## Nt5b, 5' nucleotidase B, isoform E in Drosophila melanogaster

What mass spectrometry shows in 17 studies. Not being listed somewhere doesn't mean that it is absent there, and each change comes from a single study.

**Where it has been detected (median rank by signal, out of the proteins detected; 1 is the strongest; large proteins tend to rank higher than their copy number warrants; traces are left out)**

head: rank 620 of 5800 (2 studies, 590 to 650)
prepupa: rank 820 of 6900 (1 study)
S2R+ cells: rank 660 of 4200 (1 study)
whole body: rank 880 of 4300 (2 studies, 810 to 960)
midgut: rank 610 of 1400 (3 studies, 550 to 960)
S2 cells: rank 620 of 1400 (1 study)
S2 cells (Drosophila melanogaster with Cricket paralysis virus): rank 630 of 1400 (1 study)
testis: rank 1300 of 5700 (1 study)
larva: rank 1500 of 5100 (2 studies, 1100 to 1800)
embryo: rank 880 of 1600 (1 study)
flight muscle: rank 1100 of 2200 (1 study)

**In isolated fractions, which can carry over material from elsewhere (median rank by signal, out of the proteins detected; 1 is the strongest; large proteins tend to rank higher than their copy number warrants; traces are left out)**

L2-4 cells, soluble nuclear extract: rank 380 of 3800 (1 study)
L2-4 cells, chromatin: rank 530 of 3400 (1 study)
L2-4 cells, final pellet: rank 660 of 3300 (1 study)
L2-4 cells, cytoplasm: rank 710 of 3300 (1 study)
L2-4 cells, membranes: rank 840 of 3900 (1 study)

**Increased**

salm knockdown vs wild type, in indirect flight muscles of adult Drosophila melanogaster: 1.7-fold (n=2)
RpS3 heterozygous mutant vs wild type, in wing imaginal discs of third-instar larvae of Drosophila melanogaster: 6.8-fold (n=3)

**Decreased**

POLγ exonuclease-deficient mtDNA mutator vs tamas wild-type control, in fat body of third instar Drosophila melanogaster larvae: 1.5-fold (n=4)
additional heterozygous Xrp1 M2-73 mutation vs RpS3 heterozygous mutant alone, in wing imaginal discs of third-instar larvae of Drosophila melanogaster: 4.2-fold (n=3)

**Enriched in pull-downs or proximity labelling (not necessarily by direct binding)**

anti-BRP immunoprecipitation vs IgG control, in immunoprecipitates from synaptosome preparations of adult Drosophila melanogaster heads: 9.1-fold (n=4)

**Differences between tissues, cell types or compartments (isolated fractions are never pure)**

jump muscle vs flight muscle, in Drosophila melanogaster: 1.6-fold lower (n=2)